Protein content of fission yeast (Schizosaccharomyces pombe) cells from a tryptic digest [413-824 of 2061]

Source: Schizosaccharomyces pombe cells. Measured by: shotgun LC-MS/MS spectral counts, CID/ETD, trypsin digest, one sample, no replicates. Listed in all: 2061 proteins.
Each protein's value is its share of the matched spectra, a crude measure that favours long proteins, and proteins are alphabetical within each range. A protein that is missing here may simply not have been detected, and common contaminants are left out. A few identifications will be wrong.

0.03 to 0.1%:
gene,protein_id,protein_name
aat2,O42652,"Aspartate aminotransferase, cytoplasmic"
ach1,Q9UUJ9,Acetyl-CoA hydrolase
ade1,P20772,Bifunctional purine biosynthetic protein ADE1
ade3,O14228,Phosphoribosylformylglycinamidine synthase
ade4,P41390,Amidophosphoribosyltransferase
anc1,Q09188,"ADP,ATP carrier protein"
arc2,O14241,Actin-related protein 2/3 complex subunit 2
arc5,Q10316,Actin-related protein 2/3 complex subunit 5
arg11,P31318,"Protein arg11, mitochondrial"
argx,P50514,Probable argininosuccinate lyase
aro7,O13739,Chorismate mutase
arp2,Q9UUJ1,Actin-related protein 2
ase1,Q9HDY1,Anaphase spindle elongation protein 1
atp14,O59673,"ATP synthase subunit H, mitochondrial"
atp4,O94373,"ATP synthase subunit 4, mitochondrial"
bag102,O59739,BAG family molecular chaperone regulator 1B
bcp1,O94561,Peroxiredoxin bcp1
bgl2,O13990,"Glucan 1,3-beta-glucosidase"
bro1,O13783,Vacuolar protein-sorting protein bro1
bzz1,Q09746,Protein BZZ1
cap1,P36621,Adenylyl cyclase-associated protein
car1,P37818,Arginase
cct1,O94501,T-complex protein 1 subunit alpha
cct3,O74341,T-complex protein 1 subunit gamma
cct4,P50999,T-complex protein 1 subunit delta
cct5,Q9UTM4,T-complex protein 1 subunit epsilon
cct6,O94515,T-complex protein 1 subunit zeta
cda1,O13842,Putative polysaccharide deacetylase
cdb4,Q09184,Curved DNA-binding protein
cdc15,Q09822,Cell division control protein 15
cgs1,P36600,cAMP-dependent protein kinase regulatory subunit
cmb1,Q10241,Cytosine-containing mismatch-binding protein 1
cof1,P78929,Cofilin
coq5,P87230,"2-methoxy-6-polyprenyl-1,4-benzoquinol methylase, mitochondrial"
cox12,O94581,"Cytochrome c oxidase subunit 12, mitochondrial"
cox6,Q9UTF6,"Cytochrome c oxidase subunit 6, mitochondrial"
crd1,O13899,Cardiolipin synthase (CMP-forming) / mitochondrial hydrolase fusion protein
dbp2,P24782,ATP-dependent RNA helicase dbp2
dbp3,Q10202,ATP-dependent RNA helicase dbp3
dnm1,Q09748,Dynamin-related protein dnm1
dus3,Q9UTH9,tRNA-dihydrouridine(47) synthase [NAD(P)(+)]
ebp2,O13802,Probable rRNA-processing protein ebp2
eif3f,O43060,Eukaryotic translation initiation factor 3 subunit F
eif3m,Q09722,Eukaryotic translation initiation factor 3 subunit M
elf1,O14134,mRNA export factor elf1
end3,Q9USZ7,Actin cytoskeleton-regulatory complex protein end3
erg11,Q09736,Lanosterol 14-alpha demethylase erg11
erg26,O43050,"Sterol-4-alpha-carboxylate 3-dehydrogenase erg26, decarboxylating"
erg6,O14321,Sterol 24-C-methyltransferase erg6
fat1,O13735,Actin-interacting protein 3 homolog
fmo1,Q9HFE4,Thiol-specific monooxygenase
frs1,O42849,Phenylalanine--tRNA ligase beta subunit
frs2,O42870,Phenylalanine--tRNA ligase alpha subunit
gar2,P41891,Protein gar2
gas1,Q9P378,"1,3-beta-glucanosyltransferase gas1"
gas5,O13692,"1,3-beta-glucanosyltransferase gas5"
gcd1,O59812,Glucose-6-phosphate 1-dehydrogenase gcd1
gcv1,O14110,"Probable aminomethyltransferase, mitochondrial"
gdi1,Q10305,Probable secretory pathway GDP dissociation inhibitor 1
glo1,Q09751,Lactoylglutathione lyase
glo2,Q9UT36,Probable hydroxyacylglutathione hydrolase glo2
grx4,O74790,Monothiol glutaredoxin-4
gtb1,Q9USH8,Glucosidase 2 subunit beta
hem13,Q9UTE2,Probable oxygen-dependent coproporphyrinogen-III oxidase
his1,P40373,ATP phosphoribosyltransferase
his2,Q9P777,Histidinol dehydrogenase
his4,O94303,Imidazole glycerol phosphate synthase hisHF
hob1,O74352,Protein hob1
hpt1,O13917,Hypoxanthine-guanine phosphoribosyltransferase
hse1,O74749,Class E vacuolar protein-sorting machinery protein hse1
hsp3106,Q10356,Glutathione-independent glyoxalase DJ-1
idh2,Q9USP8,"Isocitrate dehydrogenase [NAD] subunit 2, mitochondrial"
imp1,O94374,Importin subunit alpha-2
int6,O94513,Eukaryotic translation initiation factor 3 subunit E
kap123,O60100,Probable importin subunit beta-4
kgd1,O74378,"2-oxoglutarate dehydrogenase, mitochondrial"
kgd2,O94681,"Probable dihydrolipoyllysine-residue succinyltransferase component of 2-oxoglutarate dehydrogenase complex, mitochondrial"
kri1,Q09799,Protein kri1
lcf1,O60135,Long-chain-fatty-acid--CoA ligase 1
let1,P41836,26S proteasome regulatory subunit 8 homolog
leu1,P18869,3-isopropylmalate dehydrogenase
leu3,O59736,2-isopropylmalate synthase
lia1,Q9P6K9,Deoxyhypusine hydroxylase
lsb5,P87308,Protein lsb5
lys2,Q9UT74,"Homoaconitase, mitochondrial"
met14,Q9P7G9,Adenylyl-sulfate kinase
met17,O13326,Homocysteine synthase
met9,Q10258,Methylenetetrahydrofolate reductase 1
mge1,O43047,"GrpE protein homolog, mitochondrial"
mic19,P87150,MICOS complex subunit mic19
mlo1,O74871,Protein mlo1
mpr1,O94321,Multistep phosphorelay regulator 1
mrpl12,Q9USJ9,Large ribosomal subunit protein bL12m
mtd1,Q9P786,Methylenetetrahydrofolate dehydrogenase [NAD(+)]
mvd1,O13963,Diphosphomevalonate decarboxylase
myo1,Q9Y7Z8,Myosin-1
nas2,O94393,Probable 26S proteasome regulatory subunit p27
ncb2,O14348,Negative cofactor 2 complex subunit beta
ncs1,Q09711,Calcium-binding protein NCS-1
nda2,P04688,Tubulin alpha-1 chain
nhp6,P87057,Non-histone chromosomal protein 6
nop56,O94514,Nucleolar protein 56
not3,O13870,General negative regulator of transcription subunit 3
nrs1,O94567,"Probable asparagine--tRNA ligase, cytoplasmic"
nsp1,Q10168,Nucleoporin nsp1
ntp1,O42893,Cytosolic neutral trehalase
nudc,O60166,Nuclear movement protein nudc
nup124,Q09904,Nucleoporin nup124
nup189,Q9UTK4,Nucleoporin nup189
nxt3,O94260,Putative G3BP-like protein
ofd1,Q11120,"Prolyl 3,4-dihydroxylase ofd1"
osm1,O13755,Fumarate reductase
ost1,Q10176,Dolichyl-diphosphooligosaccharide--protein glycosyltransferase subunit 1
pab2,O14327,Polyadenylate-binding protein 2
pcn1,Q03392,Proliferating cell nuclear antigen
pda1,Q10489,"Pyruvate dehydrogenase E1 component subunit alpha, mitochondrial"
pdc1,O13892,Enhancer of mRNA-decapping protein 4-like protein pdc1
pdp2,O94312,PWWP domain-containing protein2
pir2,O94326,NURS complex subunit pir2
por1,Q9P544,Non-selective voltage-gated ion channel
ppt1,O43049,Serine/threonine-protein phosphatase T
pre10,O59770,Probable proteasome subunit alpha type-7
pre6,Q10329,Probable proteasome subunit alpha type-4
pre8,O94579,Probable proteasome subunit alpha type-2
pro1,Q9UT44,Probable gamma-glutamyl phosphate reductase
pro3,Q9P7Y7,Pyrroline-5-carboxylate reductase
prp40,O14176,Pre-mRNA-processing protein prp40
pup2,Q9UT97,Probable proteasome subunit alpha type-5
qcr1,Q9P7X1,Probable mitochondrial-processing peptidase subunit beta
rar1,Q9UUF2,"Probable methionine--tRNA ligase, cytoplasmic"
rib1,Q9P7M9,Probable GTP cyclohydrolase-2
rip1,Q09154,"Cytochrome b-c1 complex subunit Rieske, mitochondrial"
rli1,O60102,Translation initiation factor rli1
rpb1,P36594,DNA-directed RNA polymerase II subunit rpb1
rpc19,Q09177,DNA-directed RNA polymerases I and III subunit RPAC2
rpc37,O74883,DNA-directed RNA polymerase III subunit rpc5
rpl1001,Q09127,Large ribosomal subunit protein uL16A
rpl11a,Q10157,60S ribosomal protein L11
rpl15,O74895,Large ribosomal subunit protein eL15A
rpl1602,O42848,Large ribosomal subunit protein uL13A
rpl1702,O59794,Large ribosomal subunit protein uL22B
rpl1801,Q10192,Large ribosomal subunit protein eL18A
rpl22,Q09668,Large ribosomal subunit protein eL22
rpl23a,O42867,60S ribosomal protein L23
rpl2501,Q10330,Large ribosomal subunit protein uL23A
rpl26,P78946,Large ribosomal subunit protein uL24
rpl2702,O74538,Large ribosomal subunit protein eL27B
rpl2801,P57728,Large ribosomal subunit protein uL15B
rpl2a,P08093,60S ribosomal protein L2
rpl3001,P52808,Large ribosomal subunit protein eL30A
rpl31,Q9URX6,Large ribosomal subunit protein eL31
rpl3401,O42846,Large ribosomal subunit protein eL34A
rpl3602/rpl3601,O94658,Large ribosomal subunit protein eL36B
rpl6,P79071,Large ribosomal subunit protein eL6
rpl901,Q10232,Large ribosomal subunit protein uL6A
rpn10,O94444,26S proteasome regulatory subunit rpn10
rpn3,O42897,Probable 26S proteasome regulatory subunit rpn3
rpn5a,Q9UTM3,26S proteasome regulatory subunit rpn5
rpn7,Q10335,26S proteasome regulatory subunit rpn7
rpn8,O74440,26S proteasome regulatory subunit rpn8
rpp202,P17478,Large ribosomal subunit protein P2B
rps001,Q9Y7L8,Small ribosomal subunit protein uS2A
rps14a,O14150,40S ribosomal protein S14
rps16a,O60144,40S ribosomal protein S16
rps23a,P79057,40S ribosomal protein S23
rps2402,O59865,Small ribosomal subunit protein eS24B
rps27,O74330,Small ribosomal subunit protein eS27
rps28a,Q10421,40S ribosomal protein S28
rps801/rps802,O14049,Small ribosomal subunit protein eS8A
rpt4,O74445,Probable 26S proteasome subunit rpt4
rtn1,P53694,Reticulon-like protein 1
rvb2,O94692,RuvB-like helicase 2
sal3,O74476,Importin subunit beta-3
scs22,Q10484,Vesicle-associated membrane protein-associated protein scs22
sds22,P22194,Protein phosphatase 1 regulatory subunit SDS22
sds23,Q09826,Protein sds23/moc1
sec14,Q10137,Sec14 cytosolic factor
sec16,O14029,COPII coat assembly protein sec16
sec18,Q9P7Q4,Vesicular-fusion protein sec18
sec21,P87140,Probable coatomer subunit gamma
sec231,O74873,Protein transport protein sec23-1
sec24,Q9UUI5,Protein transport protein sec24
sec26,Q9UUF7,Coatomer subunit beta
shm2,Q10104,"Serine hydroxymethyltransferase, mitochondrial"
sim3,Q9USQ4,NASP-related protein sim3
skp1,Q9Y709,Suppressor of kinetochore protein 1
snf7,Q9P7F7,Vacuolar-sorting protein snf7
sod1,P28758,Superoxide dismutase [Cu-Zn]
SPAC13A11.05,Q09735,Putative aminopeptidase C13A11.05
SPAC13C5.01c,Q09682,Probable proteasome subunit alpha type-3
SPAC13C5.04,Q09686,Putative glutamine amidotransferase-like protein C13C5.04
SPAC167.05,P87132,Uncharacterized protein C167.05
SPAC16E8.17c,O13750,"Succinate--CoA ligase [ADP-forming] subunit alpha, mitochondrial"
SPAC17C9.11c,Q10483,Uncharacterized protein C17C9.11c
SPAC1805.02c,Q9UTH2,Probable electron transfer flavoprotein subunit beta
SPAC1805.16c,Q9UTG1,Putative purine nucleoside phosphorylase
SPAC1952.08c,Q9UUK0,Pyridoxamine 5'-phosphate oxidase C1952.08c homolog
SPAC1F12.07,Q10349,Putative phosphoserine aminotransferase
SPAC227.14,Q9UTC5,Putative uridine kinase C227.14
SPAC23C4.09c,O13929,Uncharacterized protein C23C4.09c
SPAC25B8.10,Q9UTA8,Uncharacterized methyltransferase-like C25B8.10
SPAC25G10.01,Q10422,Uncharacterized RNA-binding protein C25G10.01
SPAC26A3.11,Q10166,Hydrolase C26A3.11
SPAC26H5.09c,O13991,Uncharacterized oxidoreductase C26H5.09c
SPAC27D7.02c,O42657,GRIP and coiled-coil domain-containing protein C27D7.02c
SPAC3G6.03c,O14141,dTTP/UTP pyrophosphatase
SPAC4G9.12,Q10242,Probable gluconokinase
SPAC4H3.08,Q10216,Uncharacterized oxidoreductase C4H3.08
SPAC513.07,Q9UT59,Putative uncharacterized oxidoreductase C513.07
SPAC56E4.03,O14192,Aromatic amino acid aminotransferase C56E4.03
SPAC664.03,Q9US06,RNA polymerase II-associated protein 1 homolog
SPAC688.07c,Q9P6L9,Uncharacterized protein C688.07c
SPAC694.02,Q9P7T8,Uncharacterized helicase C694.02
SPAC694.04c,Q9P7T6,MYG1 protein C694.04c
SPAC6C3.08,Q10311,Ankyrin repeat-containing protein C6C3.08
SPAPB1A10.13,Q9HDX7,Uncharacterized protein PB1A10.13
SPAPB1A10.16,P0CAN9,"Uncharacterized protein PB1A10.16, mitochondrial"
SPAPB24D3.08c,Q9C0Y6,Zinc-type alcohol dehydrogenase-like protein PB24D3.08c
SPBC119.03,O42898,Probable catechol O-methyltransferase 1
SPBC119.12,O42903,GRIP domain-containing protein C119.12
SPBC11C11.06c,Q10195,Uncharacterized protein C11C11.06c
SPBC1271.14,O94346,"Arginine biosynthesis bifunctional protein ArgJ, mitochondrial"
SPBC13E7.08c,Q9P6R2,Uncharacterized protein C13E7.08c
SPBC13G1.02,O60064,Probable mannose-1-phosphate guanyltransferase
SPBC14F5.13c,O60109,Alkaline phosphatase
SPBC1677.03c,O94634,"Threonine dehydratase, mitochondrial"
SPBC16A3.02c,O42909,Zinc-type alcohol dehydrogenase-like protein C16A3.02c
SPBC16H5.08c,O42943,Uncharacterized ABC transporter ATP-binding protein C16H5.08c
SPBC16H5.12c,O42947,Uncharacterized protein C16H5.12c
SPBC1711.05,Q9P785,LisH domain-containing protein C1711.05
SPBC1711.08,Q9P782,Uncharacterized protein C1711.08
SPBC1773.04,O94563,Putative uncharacterized oxidoreductase C1773.04
SPBC19C7.04c,O60153,Uncharacterized protein C19C7.04c
SPBC215.10,O94314,Uncharacterized hydrolase C215.10
SPBC21C3.19,Q9P7K6,SDO1-like protein C21C3.19
SPBC23E6.06c,O60181,"3,4-dihydroxy-2-butanone 4-phosphate synthase"
SPBC26H8.11c,O74793,Uncharacterized protein C26H8.11c
SPBC26H8.12,O74794,Putative holocytochrome-c synthase
SPBC2A9.09,Q9Y7L1,Phosducin-like protein C2A9.09
SPBC2F12.05c,O14340,Oxysterol-binding protein homolog C2F12.05c
SPBC36B7.08c,Q9HGN2,Putative nucleosome assembly protein C36B7.08c
SPBC3D6.13c,P87178,Uncharacterized protein C3D6.13c
SPBC3E7.07c,O59727,Protein PBDC1 homolog
SPBC4.03c,Q9USS7,Uncharacterized protein C4.03c
SPBC428.15,O94362,Uncharacterized GTP-binding protein C428.15
SPBC460.02c,B5BP46,Putative glutathione S-transferase C460.02c
SPBC713.03,Q9C1X2,"Putative D-lactate dehydrogenase C713.03, mitochondrial"
SPBC725.01,O94320,"Aspartate aminotransferase, mitochondrial"
SPBC8E4.01c,O42885,Putative inorganic phosphate transporter C8E4.01c
SPCC1183.02,O74830,Putative glutathione S-transferase C1183.02
SPCC1259.09c,O94709,"Probable pyruvate dehydrogenase protein X component, mitochondrial"
SPCC1739.01,O74463,Uncharacterized protein C1739.01
SPCC1827.02c,O74975,Probable choline-phosphate cytidylyltransferase
SPCC23B6.01c,Q9UUA1,Oxysterol-binding protein homolog C23B6.01c
SPCC338.12,O74989,Uncharacterized protein C338.12
SPCC622.14,O94601,Uncharacterized protein C622.14
SPCC663.09c,Q7Z9I2,Uncharacterized oxidoreductase C663.09c
SPCC70.03c,O74524,"Probable proline dehydrogenase, mitochondrial"
SPCC830.10,Q9UU89,Inosine triphosphate pyrophosphatase
SPCC965.06,O59826,Putative voltage-gated potassium channel subunit beta
SPCP1E11.10,Q9UU77,Ankyrin repeat-containing protein P1E11.10
spn1,O36023,Septin homolog spn1
spn3,P48008,Septin homolog spn3
spt6,Q09915,Transcription elongation factor spt6
srp1,Q10193,Pre-mRNA-splicing factor srp1
ssr3,Q9P7S3,SWI/SNF and RSC complexes subunit ssr3
sss1,Q09827,Probable protein transport protein Sec61 subunit gamma
sst4,O13821,Vacuolar protein sorting-associated protein 27
ste13,Q09181,Putative ATP-dependent RNA helicase ste13
str3,O94350,Cystathionine beta-lyase
sum1,P79083,Eukaryotic translation initiation factor 3 subunit I
sum2,Q9HGL3,Protein sum2
syb1,Q92356,Synaptobrevin homolog 1
tad2,O94642,tRNA-specific adenosine deaminase subunit tad2
ths1,P87144,"Threonine--tRNA ligase, cytoplasmic"
tif211,P56286,Eukaryotic translation initiation factor 2 subunit alpha
tif213,Q09130,Eukaryotic translation initiation factor 2 subunit gamma
tif35,P78795,Eukaryotic translation initiation factor 3 subunit G
tim44,O60084,Mitochondrial import inner membrane translocase subunit tim44
tim8,Q09783,Mitochondrial import inner membrane translocase subunit tim8
tom20,O14225,Mitochondrial import receptor subunit tom20
tom22,O13813,Mitochondrial import receptor subunit tom22
tom70,O14217,Probable mitochondrial import receptor subunit tom70
tpp1,P78875,Trehalose-phosphatase
tpp2,Q9UT05,Tripeptidyl-peptidase 2 homolog
trp1,Q92370,Multifunctional tryptophan biosynthesis protein
twf1,O94399,Twinfilin
ubc13,O13685,Ubiquitin-conjugating enzyme E2 13
ubp12,O60079,Probable ubiquitin carboxyl-terminal hydrolase 12
ubp6,Q92353,Ubiquitin carboxyl-terminal hydrolase 6
uch2,Q9UUB6,Ubiquitin carboxyl-terminal hydrolase 2
ucp8,O94685,UBA domain-containing protein 8
ura3,P32747,"Dihydroorotate dehydrogenase (quinone), mitochondrial"
ure1,O00084,Urease
usp107,Q8WZK0,U1 snRNP-associated protein usp107
vps1,Q9URZ5,Vacuolar protein sorting-associated protein 1
vps901,O74396,Vacuolar protein sorting-associated protein vps901
vtc4,P78810,Vacuolar transporter chaperone complex subunit 4
vti1,P78768,Vesicle transport v-SNARE protein vti1
wos2,Q11118,Protein wos2
wrs1,Q09692,"Tryptophan--tRNA ligase, cytoplasmic"
xan1,O74885,Alpha-ketoglutarate-dependent xanthine dioxygenase xan1
xks1,Q9C0U6,Xylulose kinase
xpo1,P14068,Exportin-1
zpr1,O13724,Zinc finger chaperone zpr1

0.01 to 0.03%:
gene,protein_id,protein
ade6,P15567,Phosphoribosylaminoimidazole carboxylase
aif1,Q10499,Apoptosis-inducing factor 1
ain1,O13728,Alpha-actinin-like protein 1
aps1,Q09790,Diphosphoinositol polyphosphate phosphohydrolase aps1
arg5,O60060,Carbamoyl phosphate synthase arginine-specific small chain
arp5,Q9Y7X8,Actin-like protein arp5
bdf1,Q9Y7N0,SWR1 complex bromodomain subunit bdf1
bob1,O94307,Probable prefoldin subunit 5
bos1,Q9P7G5,Protein transport protein bos1
brr2,Q9UT24,Pre-mRNA-splicing factor brr2
cao2,O42890,Copper amine oxidase-like protein cao2
cip1,O42923,RNA-binding post-transcriptional regulator cip1
cox13,O74471,"Cytochrome c oxidase subunit 13, mitochondrial"
cox5,O74988,"Cytochrome c oxidase polypeptide 5, mitochondrial"
dis2,P13681,Serine/threonine-protein phosphatase PP1-1
dlc1,Q9UTS6,Dynein light chain Tctex-type
eno102,Q8NKC2,Enolase 1-2
ent1,O74423,Epsin-1
erv25,O13946,Endoplasmic reticulum vesicle protein 25
gdh2,Q9USN5,Probable NAD-specific glutamate dehydrogenase
gld1,O13702,Glycerol dehydrogenase 1
gly1,O13940,Probable low-specificity L-threonine aldolase
gmf1,O13808,Actin-depolymerizing factor gmf1
gpd2,Q09845,Glycerol-3-phosphate dehydrogenase [NAD(+)] 2
grx5,Q9HDW8,"Monothiol glutaredoxin-5, mitochondrial"
gsa1,P35669,Glutathione synthetase large chain
gst2,O59827,Glutathione S-transferase 2
hgh1,Q10498,Protein HGH1 homolog
hhf1,P09322,Histone H4
hmt2,O94284,"Sulfide:quinone oxidoreductase, mitochondrial"
jac1,Q9UTL6,"J-type co-chaperone jac1, mitochondrial"
kex1,O60123,Pheromone-processing carboxypeptidase kex1
lsg1,Q10190,Large subunit GTPase 1
ltv1,Q10191,Protein LTV1
mep33,Q9USV4,mRNA export protein 33
mpp10,O13910,U3 small nucleolar ribonucleoprotein protein mpp10
nup211,O74424,Nucleoporin nup211
nup44,O42963,Nucleoporin nup44
nup45,Q09793,Nucleoporin nup45
obp1,O94512,Oxysterol-binding protein-like protein 1
pam1,Q9UQY2,Probable proteasome subunit beta type-6
pct1,Q9P6Q6,mRNA-capping enzyme subunit beta
pex14,O60065,Peroxisomal membrane protein pex14
plb2,Q9UTH5,Probable lysophospholipase 2
pob1,O74653,Protein pob1
pst1,Q09750,Paired amphipathic helix protein pst1
rnc1,O74919,RNA-binding protein rnc1
rpa34,Q9USZ4,DNA-directed RNA polymerase I subunit rpa34
rpl2102,O42706,Large ribosomal subunit protein eL21B
rpl3802,Q09900,Large ribosomal subunit protein eL38B
rpp102,P17477,Large ribosomal subunit protein P1B
rpp103,Q9UU78,Large ribosomal subunit protein P1C
rps2501/rps2502,O74172,Small ribosomal subunit protein eS25B
rrp5,O74835,rRNA biogenesis protein rrp5
sec13,O94319,Protein transport protein sec13
sec27,O42937,Probable coatomer subunit beta'
sec28,O74767,Probable coatomer subunit epsilon
sec65,O94407,Signal recognition particle sec65 subunit
SPAC17A5.09c,O13771,Uncharacterized protein C17A5.09c
SPAC1B3.06c,O13871,Uncharacterized methyltransferase C1B3.06c
SPAC1F3.05,Q10410,Probable ADP-ribosylation factor-binding protein C1F3.05
SPAC1F7.09c,Q09913,Probable allantoicase
SPAC227.10,Q9UTC9,Probable prefoldin subunit 2
SPAC22G7.01c,Q09795,Uncharacterized peptidase C22G7.01c
SPAC29E6.06c,Q09860,Probable cysteine--tRNA ligase
SPAC2F3.11,O14094,Putative exopolyphosphatase
SPAC3H8.02,Q10138,CRAL-TRIO domain-containing protein C3H8.02
SPAC4H3.07c,Q10215,"Putative thiosulfate sulfurtransferase, mitochondrial"
SPAC4H3.14c,Q10221,Uncharacterized protein C4H3.14c
SPAC513.02,Q9UT63,Probable phosphatase SPAC513.02
SPAC57A7.06,P87137,Uncharacterized protein C57A7.06
SPAC589.06c,Q9HDZ8,Uncharacterized protein C589.06c
SPAC9E9.04,O14290,Uncharacterized protein C9E9.04
SPAC9E9.15,O14297,Uncharacterized protein C9E9.15
SPAPB24D3.07c,Q9C0Y7,Uncharacterized protein PB24D3.07c
SPBC1271.04c,O94337,Probable deoxyhypusine synthase
SPBC1703.13c,Q9P7V8,Probable mitochondrial phosphate carrier protein
SPBC19F5.03,O60162,Uncharacterized protein C19F5.03
SPBC1D7.01,O14334,Probable prefoldin subunit 1
SPBC354.07c,O43021,Oxysterol-binding protein homolog C354.07c
SPBC365.01,Q9UUC2,CRAL-TRIO domain-containing protein C365.01
SPBC3B8.09,Q1MTS0,Uncharacterized protein C3B8.09
SPBC4F6.05c,O42707,L-type lectin-like domain-containing protein C4F6.05c
SPBC543.02c,Q9HGM9,DnaJ homolog subfamily C member 7 homolog
SPBC776.07,O94675,Mitochondrial acidic protein mam33
SPBPB2B2.06c,Q9HDU9,Uncharacterized protein PB2B2.06c
SPBPJ4664.04,Q96WV5,Putative coatomer subunit alpha
SPCC1223.14,O74413,Chorismate synthase
SPCC1235.01,O59779,Uncharacterized protein C1235.01
SPCC126.08c,O94401,L-type lectin-like domain-containing protein C126.08c
SPCC126.12,O94404,Protein NIF3 homolog
SPCC1450.12,Q9Y7N9,PX domain-containing protein C1450.12
SPCC962.01,O14065,Uncharacterized protein C962.01
spi1,P28748,GTP-binding nuclear protein spi1
spm2,O74983,Ubiquitin-conjugating enzyme spm2
srp72,O59787,Signal recognition particle subunit srp72
sty1,Q09892,Mitogen-activated protein kinase sty1
sup45,P79063,Eukaryotic peptide chain release factor subunit 1
tfs1,P49373,Transcription elongation factor S-II
tif5,Q09689,Probable eukaryotic translation initiation factor 5
tif51b,Q9UST4,Eukaryotic translation initiation factor 5A-2
tma22,O42929,Translation machinery-associated protein 22
trm112,Q09723,Multifunctional methyltransferase subunit trm112
tsr2,Q9UUA9,Pre-rRNA-processing protein tsr2
txl1,Q9USR1,Thioredoxin-like protein 1
ucp7,O13773,UBA domain-containing protein 7
vma7,O43046,V-type proton ATPase subunit F